Title: SnoaL-like domain-containing protein (CELE_Y48E1C.4) in Caenorhabditis elegans

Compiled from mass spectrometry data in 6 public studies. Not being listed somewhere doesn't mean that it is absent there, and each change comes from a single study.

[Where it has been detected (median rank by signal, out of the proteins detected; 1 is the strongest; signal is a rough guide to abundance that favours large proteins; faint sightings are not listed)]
• whole body; #2500 of 5200 (2 studies, 1900 to 3000)
• young adult; #2700 of 5200 (2 studies, 2500 to 2900)
• whole animal; #3200 of 5500 (2 studies, 3100 to 3200)